## Arabidopsis thaliana At5g22840 (Protein kinase superfamily protein) [AT5G22840]

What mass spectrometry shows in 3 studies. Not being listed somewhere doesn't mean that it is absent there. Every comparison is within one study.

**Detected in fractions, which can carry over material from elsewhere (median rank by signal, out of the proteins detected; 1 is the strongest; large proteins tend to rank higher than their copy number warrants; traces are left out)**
cultured cells, clathrin-coated vesicles; #1000 of 3400 (1 study)

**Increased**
leaves of mature rosette of Arabidopsis thaliana; ciaf1-1 mutant vs wild type Col-0: 1.5x (n=2)

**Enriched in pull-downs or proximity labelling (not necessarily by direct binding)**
anti-GFP pull-downs from nucleus-enriched extracts of 10-day-old Arabidopsis thaliana seedlings; ACINUS-VENUS-TurboID pull-down vs YFP-TurboID control pull-down: quantified only in ACINUS bait (n=3)